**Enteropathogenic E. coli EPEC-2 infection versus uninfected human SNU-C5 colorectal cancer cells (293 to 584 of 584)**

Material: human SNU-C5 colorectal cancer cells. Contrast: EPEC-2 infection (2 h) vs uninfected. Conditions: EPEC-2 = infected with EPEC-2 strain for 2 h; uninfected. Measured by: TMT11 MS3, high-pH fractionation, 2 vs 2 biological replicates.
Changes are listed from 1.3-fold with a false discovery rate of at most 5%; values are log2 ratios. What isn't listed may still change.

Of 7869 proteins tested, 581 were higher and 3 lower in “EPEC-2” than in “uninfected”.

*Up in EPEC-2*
  prfB Peptide chain release factor RF2	+4.7, q=0.001
  hupB DNA-binding protein HU-beta	+4.7, q=0.05
  uspA Universal stress protein A	+4.7, q=0.03
  xthA Exodeoxyribonuclease III	+4.7, q=0.004
  rplA Large ribosomal subunit protein uL1	+4.7, q=0.0009
  bamA Outer membrane protein assembly factor BamA	+4.7, q=0.001
  purE N5-carboxyaminoimidazole ribonucleotide mutase	+4.7, q=0.01
  tgt Queuine tRNA-ribosyltransferase	+4.7, q=0.002
  serC Phosphoserine aminotransferase	+4.7, q=0.009
  ybeD UPF0250 protein YbeD	+4.7, q=0.04
  secA Protein translocase subunit SecA	+4.6, q=0.002
  rpsH Small ribosomal subunit protein uS8	+4.6, q=0.003
  modA Molybdate-binding protein ModA	+4.6, q=0.002
  manZ PTS system mannose-specific EIID component	+4.6, q=0.001
  manX PTS system mannose-specific EIIAB component	+4.6, q=0.009
  fabI Enoyl-[acyl-carrier-protein] reductase [NADH] FabI	+4.6, q=0.02
  entC Isochorismate synthase EntC	+4.6, q=0.04
  ompF Outer membrane porin F	+4.6, q=0.007
  gpmA 2,3-bisphosphoglycerate-dependent phosphoglycerate mutase	+4.6, q=0.02
  sucC Succinate--CoA ligase [ADP-forming] subunit beta	+4.6, q=0.02
  secD Protein translocase subunit SecD	+4.6, q=0.001
  uxuA Mannonate dehydratase	+4.6, q=0.02
  guaB Inosine-5'-monophosphate dehydrogenase	+4.6, q=0.004
  pykA Pyruvate kinase II	+4.6, q=0.001
  gnd 6-phosphogluconate dehydrogenase, decarboxylating	+4.6, q=0.02
  efeO Iron uptake system component EfeO	+4.6, q=0.02
  glyS Glycine--tRNA ligase beta subunit	+4.6, q=0.002
  topA DNA topoisomerase 1	+4.6, q=0.003
  cysK Cysteine synthase A	+4.6, q=0.02
  glnA Glutamine synthetase	+4.5, q=0.01
  ygiF Inorganic triphosphatase	+4.5, q=0.006
  glyQ Glycine--tRNA ligase alpha subunit	+4.5, q=0.02
  mreB Cell shape-determining protein MreB	+4.5, q=0.007
  rodZ Cytoskeleton protein RodZ	+4.5, q=0.02
  fabZ 3-hydroxyacyl-[acyl-carrier-protein] dehydratase FabZ	+4.5, q=0.03
  pheT Phenylalanine--tRNA ligase beta subunit	+4.5, q=0.006
  yfdX Protein YfdX	+4.5, q=0.04
  iscS Cysteine desulfurase IscS	+4.5, q=0.003
  rsfS Ribosomal silencing factor RsfS	+4.5, q=0.003
  glpT Glycerol-3-phosphate transporter	+4.5, q=0.0009
  pdxJ Pyridoxine 5'-phosphate synthase	+4.5, q=0.01
  glgP Glycogen phosphorylase	+4.5, q=0.01
  hisS Histidine--tRNA ligase	+4.5, q=0.01
  katG Catalase-peroxidase	+4.5, q=0.0009
  dacC D-alanyl-D-alanine carboxypeptidase DacC	+4.5, q=0.03
  dnaJ Chaperone protein DnaJ	+4.5, q=0.002
  argP HTH-type transcriptional regulator ArgP	+4.4, q=0.01
  glpK Glycerol kinase	+4.4, q=0.02
  hisJ Histidine-binding periplasmic protein	+4.4, q=0.03
  ilvD Dihydroxy-acid dehydratase	+4.4, q=0.01
  lipA Lipoyl synthase	+4.4, q=0.05
  yggX Probable Fe(2+)-trafficking protein	+4.4, q=0.004
  dacA D-alanyl-D-alanine carboxypeptidase DacA	+4.4, q=0.001
  oppA Periplasmic oligopeptide-binding protein OppA	+4.4, q=0.002
  glk Glucokinase	+4.4, q=0.02
  ybaB Nucleoid-associated protein YbaB	+4.4, q=0.006
  galF UTP--glucose-1-phosphate uridylyltransferase	+4.4, q=0.006
  asnS Asparagine--tRNA ligase	+4.4, q=0.006
  yhbY RNA-binding protein YhbY	+4.4, q=0.03
  cmk Cytidylate kinase	+4.4, q=0.008
  pntA NAD(P) transhydrogenase subunit alpha	+4.4, q=0.04
  cysB HTH-type transcriptional regulator CysB	+4.4, q=0.007
  map Methionine aminopeptidase	+4.4, q=0.02
  trhP tRNA hydroxylation protein P	+4.4, q=0.04
  rplB Large ribosomal subunit protein uL2	+4.4, q=0.03
  fes Iron(III) enterobactin esterase	+4.4, q=0.01
  hisF Imidazole glycerol phosphate synthase subunit HisF	+4.4, q=0.007
  yggE Uncharacterized protein YggE	+4.4, q=0.009
  metG Methionine--tRNA ligase	+4.4, q=0.005
  yidC Membrane protein insertase YidC	+4.4, q=0.006
  yajG Uncharacterized lipoprotein YajG	+4.3, q=0.03
  surA Chaperone SurA	+4.3, q=0.02
  gfcC Uncharacterized protein GfcC	+4.3, q=0.01
  ettA Energy-dependent translational throttle protein EttA	+4.3, q=0.006
  dolP Outer membrane lipoprotein DolP	+4.3, q=0.005
  mrp Iron-sulfur cluster carrier protein	+4.3, q=0.003
  lepA Elongation factor 4	+4.3, q=0.006
  thrS Threonine--tRNA ligase	+4.3, q=0.005
  bamD Outer membrane protein assembly factor BamD	+4.3, q=0.02
  ybeZ PhoH-like protein	+4.3, q=0.008
  mlaD Intermembrane phospholipid transport system binding protein MlaD	+4.3, q=0.01
  feoA Fe(2+) transport protein A	+4.3, q=0.03
  ydhR Putative monooxygenase YdhR	+4.3, q=0.02
  yeaR Uncharacterized protein YeaR	+4.3, q=0.04
  metK S-adenosylmethionine synthase	+4.3, q=0.02
  ftnA Bacterial non-heme ferritin	+4.3, q=0.008
  oxc Oxalyl-CoA decarboxylase	+4.3, q=0.03
  valS Valine--tRNA ligase	+4.2, q=0.03
  waaY Lipopolysaccharide core heptose(II) kinase WaaY	+4.2, q=0.008
  uvrY Response regulator UvrY	+4.2, q=0.006
  clpB Chaperone protein ClpB	+4.2, q=0.005
  tatA Sec-independent protein translocase protein TatA	+4.2, q=0.009
  rapA RNA polymerase-associated protein RapA	+4.2, q=0.03
  ompA Outer membrane protein A	+4.2, q=0.002
  ghrB Glyoxylate/hydroxypyruvate reductase B	+4.2, q=0.03
  rlmL Ribosomal RNA large subunit methyltransferase K/L	+4.2, q=0.04
  phoU Phosphate-specific transport system accessory protein PhoU	+4.2, q=0.01
  trpB Tryptophan synthase beta chain	+4.2, q=0.03
  pepD Cytosol non-specific dipeptidase	+4.2, q=0.003
  ygiC Putative acid--amine ligase YgiC	+4.2, q=0.04
  rplK Large ribosomal subunit protein uL11	+4.2, q=0.008
  pstS Phosphate-binding protein PstS	+4.2, q=0.003
  hldE Bifunctional protein HldE	+4.2, q=0.007
  yqhD NADPH-dependent aldehyde reductase YqhD	+4.2, q=0.006
  yibT Uncharacterized protein YibT	+4.2, q=0.009
  artI Putative ABC transporter arginine-binding protein 2	+4.2, q=0.03
  fre NAD(P)H-flavin reductase	+4.2, q=0.02
  era GTPase Era	+4.2, q=0.04
  pyrG CTP synthase	+4.2, q=0.01
  nrdB Ribonucleoside-diphosphate reductase 1 subunit beta	+4.2, q=0.05
  glmU Bifunctional protein GlmU	+4.2, q=0.03
  acnB Aconitate hydratase B	+4.2, q=0.007
  fabD Malonyl CoA-acyl carrier protein transacylase	+4.2, q=0.03
  rho Transcription termination factor Rho	+4.1, q=0.03
  CXCL1 Growth-regulated alpha protein from Homo sapiens	+4.1, q=0.04
  ispB Octaprenyl diphosphate synthase	+4.1, q=0.01
  zapG Z-ring associated protein G	+4.1, q=0.02
  rplQ Large ribosomal subunit protein bL17	+4.1, q=0.02
  rnb Exoribonuclease 2	+4.1, q=0.01
  gmhA Phosphoheptose isomerase	+4.1, q=0.002
  hemE Uroporphyrinogen decarboxylase	+4.1, q=0.04
  rpsM Small ribosomal subunit protein uS13	+4.1, q=0.003
  purB Adenylosuccinate lyase	+4.1, q=0.007
  galU UTP--glucose-1-phosphate uridylyltransferase	+4.1, q=0.03
  pckA Phosphoenolpyruvate carboxykinase (ATP)	+4.1, q=0.01
  ycdY Chaperone protein YcdY	+4.1, q=0.04
  bglX Periplasmic beta-glucosidase	+4.1, q=0.02
  speD S-adenosylmethionine decarboxylase proenzyme	+4.1, q=0.02
  ppiD Periplasmic chaperone PpiD	+4.1, q=0.003
  thrA Bifunctional aspartokinase/homoserine dehydrogenase 1	+4.1, q=0.001
  deaD ATP-dependent RNA helicase DeaD	+4.1, q=0.001
  kbl 2-amino-3-ketobutyrate coenzyme A ligase	+4.1, q=0.03
  damX Cell division protein DamX	+4.1, q=0.03
  dsbC Thiol:disulfide interchange protein DsbC	+4.0, q=0.003
  yfbU UPF0304 protein YfbU	+4.0, q=0.02
  gnsA Protein GnsA	+4.0, q=0.03
  pyrI Aspartate carbamoyltransferase regulatory chain	+4.0, q=0.02
  fmt Methionyl-tRNA formyltransferase	+4.0, q=0.02
  rdgC Recombination-associated protein RdgC	+4.0, q=0.04
  ilvC Ketol-acid reductoisomerase (NADP(+))	+4.0, q=0.0009
  hflK Modulator of FtsH protease HflK	+4.0, q=0.01
  mdoD Glucans biosynthesis protein D	+4.0, q=0.006
  frsA Esterase FrsA	+4.0, q=0.01
  ilvE Branched-chain-amino-acid aminotransferase	+4.0, q=0.006
  cysS Cysteine--tRNA ligase	+4.0, q=0.005
  asnB Asparagine synthetase B [glutamine-hydrolyzing]	+4.0, q=0.01
  thrC Threonine synthase	+4.0, q=0.01
  gltX Glutamate--tRNA ligase	+4.0, q=0.008
  ibpA Small heat shock protein IbpA	+4.0, q=0.03
  gudD Glucarate dehydratase	+4.0, q=0.02
  ptrA Protease 3	+4.0, q=0.008
  dapB 4-hydroxy-tetrahydrodipicolinate reductase	+4.0, q=0.03
  glnK Nitrogen regulatory protein GlnK	+3.9, q=0.01
  fklB FKBP-type 22 kDa peptidyl-prolyl cis-trans isomerase	+3.9, q=0.002
  zwf Glucose-6-phosphate 1-dehydrogenase	+3.9, q=0.009
  yjiA Zinc chaperone YjiA	+3.9, q=0.004
  hemX Protein HemX	+3.9, q=0.004
  aspA Aspartate ammonia-lyase	+3.9, q=0.02
  tsx Nucleoside-specific channel-forming protein Tsx	+3.9, q=0.01
  lptD LPS-assembly protein LptD	+3.9, q=0.002
  trpS Tryptophan--tRNA ligase	+3.9, q=0.008
  sppA Protease 4	+3.9, q=0.004
  hslO 33 kDa chaperonin	+3.9, q=0.001
  rcsF Outer membrane lipoprotein RcsF	+3.9, q=0.003
  nirB Nitrite reductase (NADH) large subunit	+3.9, q=0.007
  malP Maltodextrin phosphorylase	+3.9, q=0.01
  fabH Beta-ketoacyl-[acyl-carrier-protein] synthase III	+3.9, q=0.03
  arcA Aerobic respiration control protein ArcA	+3.9, q=0.03
  gldA Glycerol dehydrogenase	+3.8, q=0.02
  nfo Endonuclease 4	+3.8, q=0.02
  galM Aldose 1-epimerase	+3.8, q=0.007
  greA Transcription elongation factor GreA	+3.8, q=0.003
  accA Acetyl-coenzyme A carboxylase carboxyl transferase subunit alpha	+3.8, q=0.01
  ddlA D-alanine--D-alanine ligase A	+3.8, q=0.05
  cysI Sulfite reductase [NADPH] hemoprotein beta-component	+3.8, q=0.03
  murE UDP-N-acetylmuramoyl-L-alanyl-D-glutamate--2,6-diaminopimelate ligase	+3.8, q=0.007
  pdxB Erythronate-4-phosphate dehydrogenase	+3.8, q=0.05
  narH Respiratory nitrate reductase 1 beta chain	+3.8, q=0.03
  pyrE Orotate phosphoribosyltransferase	+3.8, q=0.006
  lpoA Penicillin-binding protein activator LpoA	+3.7, q=0.03
  ppc Phosphoenolpyruvate carboxylase	+3.7, q=0.01
  livK Leucine-specific-binding protein	+3.7, q=0.04
  miaB tRNA-2-methylthio-N(6)-dimethylallyladenosine synthase	+3.7, q=0.02
  cnoX Chaperedoxin	+3.7, q=0.02
  maeA NAD-dependent malic enzyme	+3.7, q=0.003
  ispG 4-hydroxy-3-methylbut-2-en-1-yl diphosphate synthase (flavodoxin)	+3.7, q=0.004
  rapZ RNase adapter protein RapZ	+3.7, q=0.04
  hflX GTPase HflX	+3.7, q=0.005
  nrdE Ribonucleoside-diphosphate reductase 2 subunit alpha	+3.7, q=0.004
  dksA RNA polymerase-binding transcription factor DksA	+3.7, q=0.02
  pmbA Metalloprotease PmbA	+3.7, q=0.01
  gshA Glutamate--cysteine ligase	+3.7, q=0.02
  uspG Universal stress protein UP12	+3.7, q=0.008
  leuD 3-isopropylmalate dehydratase small subunit	+3.7, q=0.007
  dnaA Chromosomal replication initiator protein DnaA	+3.7, q=0.004
  alaS Alanine--tRNA ligase	+3.6, q=0.03
  yicC Endoribonuclease YicC	+3.6, q=0.02
  rpiA Ribose-5-phosphate isomerase A	+3.6, q=0.007
  yibL Uncharacterized protein YibL	+3.6, q=0.03
  ftsY Signal recognition particle receptor FtsY	+3.6, q=0.02
  mdoG Glucans biosynthesis protein G	+3.6, q=0.002
  wecC UDP-N-acetyl-D-mannosamine dehydrogenase	+3.6, q=0.005
  proA Gamma-glutamyl phosphate reductase	+3.6, q=0.01
  galE UDP-glucose 4-epimerase	+3.6, q=0.02
  lon Lon protease	+3.6, q=0.003
  ndh Type II NADH:quinone oxidoreductase	+3.6, q=0.01
  nuoC NADH-quinone oxidoreductase subunit C/D	+3.6, q=0.003
  metN Methionine import ATP-binding protein MetN	+3.6, q=0.04
  gltI Glutamate/aspartate import solute-binding protein	+3.6, q=0.05
  spoT Bifunctional (p)ppGpp synthase/hydrolase SpoT	+3.5, q=0.007
  ybiT Probable ATP-binding protein YbiT	+3.5, q=0.04
  gadB Glutamate decarboxylase beta	+3.5, q=0.008
  prc Tail-specific protease	+3.5, q=0.001
  clpX ATP-dependent Clp protease ATP-binding subunit ClpX	+3.5, q=0.009
  gshB Glutathione synthetase	+3.5, q=0.04
  ung Uracil-DNA glycosylase	+3.5, q=0.01
  cysD Sulfate adenylyltransferase subunit 2	+3.5, q=0.005
  ybgI GTP cyclohydrolase 1 type 2 homolog	+3.5, q=0.01
  solA N-methyl-L-tryptophan oxidase	+3.5, q=0.01
  glgC Glucose-1-phosphate adenylyltransferase	+3.5, q=0.04
  rnr Ribonuclease R	+3.5, q=0.001
  lexA LexA repressor	+3.4, q=0.005
  agp Glucose-1-phosphatase	+3.4, q=0.05
  pgl 6-phosphogluconolactonase	+3.4, q=0.002
  rplY Large ribosomal subunit protein bL25	+3.4, q=0.03
  crp DNA-binding transcriptional dual regulator CRP	+3.4, q=0.001
  tolB Tol-Pal system protein TolB	+3.4, q=0.002
  moaB Molybdenum cofactor biosynthesis protein B	+3.4, q=0.004
  purR HTH-type transcriptional repressor PurR	+3.4, q=0.03
  ushA Protein UshA	+3.4, q=0.008
  pheA Bifunctional chorismate mutase/prephenate dehydratase	+3.3, q=0.005
  pepT Peptidase T	+3.3, q=0.03
  asnA Aspartate--ammonia ligase	+3.3, q=0.007
  acnA Aconitate hydratase A	+3.3, q=0.02
  gpsA Glycerol-3-phosphate dehydrogenase [NAD(P)+]	+3.3, q=0.03
  ribA GTP cyclohydrolase-2	+3.2, q=0.03
  yafJ Putative glutamine amidotransferase YafJ	+3.2, q=0.02
  manB Phosphomannomutase	+3.2, q=0.01
  mukF Chromosome partition protein MukF	+3.2, q=0.009
  bamB Outer membrane protein assembly factor BamB	+3.2, q=0.02
  purT Formate-dependent phosphoribosylglycinamide formyltransferase	+3.2, q=0.02
  ndk Nucleoside diphosphate kinase	+3.2, q=0.003
  yqjH NADPH-dependent ferric-chelate reductase	+3.2, q=0.007
  tatB Sec-independent protein translocase protein TatB	+3.2, q=0.03
  putA Bifunctional protein PutA	+3.2, q=0.03
  sseA 3-mercaptopyruvate sulfurtransferase	+3.2, q=0.007
  parC DNA topoisomerase 4 subunit A	+3.1, q=0.04
  mfd Transcription-repair-coupling factor	+2.9, q=0.006
  fiu Catecholate siderophore receptor Fiu	+2.9, q=0.04
  bcsB Cyclic di-GMP-binding protein	+2.9, q=0.02
  ispA Farnesyl diphosphate synthase	+2.9, q=0.009
  sufC Probable ATP-dependent transporter SufC	+2.9, q=0.01
  aas Bifunctional protein Aas	+2.9, q=0.02
  rlmI Ribosomal RNA large subunit methyltransferase I	+2.9, q=0.005
  allR HTH-type transcriptional repressor AllR	+2.8, q=0.009
  fdoG Formate dehydrogenase-O major subunit	+2.8, q=0.03
  plsB Glycerol-3-phosphate acyltransferase	+2.7, q=0.02
  rph Truncated inactive ribonuclease PH	+2.7, q=0.01
  metH Methionine synthase	+2.7, q=0.03
  queE 7-carboxy-7-deazaguanine synthase	+2.7, q=0.04
  nadC Nicotinate-nucleotide pyrophosphorylase [carboxylating]	+2.7, q=0.02
  sdaB L-serine dehydratase 2	+2.6, q=0.03
  rbsB Ribose import binding protein RbsB	+2.6, q=0.02
  murA UDP-N-acetylglucosamine 1-carboxyvinyltransferase	+2.6, q=0.02
  rlmE Ribosomal RNA large subunit methyltransferase E	+2.6, q=0.007
  sohB Probable protease SohB	+2.6, q=0.03
  cysH Phosphoadenosine 5'-phosphosulfate reductase	+2.6, q=0.04
  ompR DNA-binding dual transcriptional regulator OmpR	+2.5, q=0.02
  ybiB Uncharacterized protein YbiB	+2.5, q=0.01
  iscR HTH-type transcriptional regulator IscR	+2.5, q=0.009
  ycfH Uncharacterized metal-dependent hydrolase YcfH	+2.5, q=0.05
  ycgL Protein YcgL	+2.5, q=0.02
  pflA Pyruvate formate-lyase 1-activating enzyme	+2.5, q=0.02
  pgi Glucose-6-phosphate isomerase	+2.4, q=0.002
  yheO Uncharacterized protein YheO	+2.4, q=0.05
  polA DNA polymerase I	+2.3, q=0.01
  murG UDP-N-acetylglucosamine--N-acetylmuramyl-(pentapeptide) pyrophosphoryl-undecaprenol N-acetylglucosamine transferase	+2.3, q=0.02
  fucO Lactaldehyde reductase	+2.3, q=0.04
  hinT Purine nucleoside phosphoramidase	+2.3, q=0.004
  zapD Cell division protein ZapD	+2.2, q=0.04
  lpxL Lipid A biosynthesis lauroyltransferase	+2.2, q=0.04
  proV Glycine betaine/proline betaine transport system ATP-binding protein ProV	+2.1, q=0.009
  hisD Histidinol dehydrogenase	+2.0, q=0.02
  engB Probable GTP-binding protein EngB	+1.9, q=0.02
  BHLHE40 Class E basic helix-loop-helix protein 40 from Homo sapiens	+1.8, q=0.04
  yheS Probable ATP-binding protein YheS	+1.8, q=0.04
  pth Peptidyl-tRNA hydrolase	+1.8, q=0.01
  IRF1 Interferon regulatory factor 1 from Homo sapiens	+1.6, q=0.04
  PLAU Urokinase-type plasminogen activator from Homo sapiens	+0.9, q=0.03
  TNFAIP3 Tumor necrosis factor alpha-induced protein 3 from Homo sapiens	+0.8, q=0.02
  FOCAD Focadhesin from Homo sapiens	+0.7, q=0.05
  GDF15 Growth/differentiation factor 15 from Homo sapiens	+0.5, q=0.05